## LOC100050760, Cystatin domain-containing protein in Equus caballus

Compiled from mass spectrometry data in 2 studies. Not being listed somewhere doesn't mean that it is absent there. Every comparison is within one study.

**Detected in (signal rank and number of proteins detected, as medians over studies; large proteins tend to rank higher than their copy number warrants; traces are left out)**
* deep digital flexor tendon	no. 380 of 3900 (1 study)
* common digital extensor tendon	no. 380 of 3800 (1 study)
* superficial digital flexor tendon	no. 470 of 4600 (1 study)
* articular cartilage	no. 1400 of 3000 (1 study)